Title: Chlorocebus sabaeus Makorin ring finger protein 2 (MKRN2)

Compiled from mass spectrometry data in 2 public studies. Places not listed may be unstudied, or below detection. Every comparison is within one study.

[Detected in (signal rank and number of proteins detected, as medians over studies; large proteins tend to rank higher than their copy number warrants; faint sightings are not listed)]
  Vero E6 cells (Chlorocebus sabaeus with Severe acute respiratory syndrome coronavirus 2): no. 3400 of 6100 (1 study)
  Vero E6 cells: no. 3600 of 6100 (1 study)
  COS-7 cells: no. 4800 of 7900 (1 study)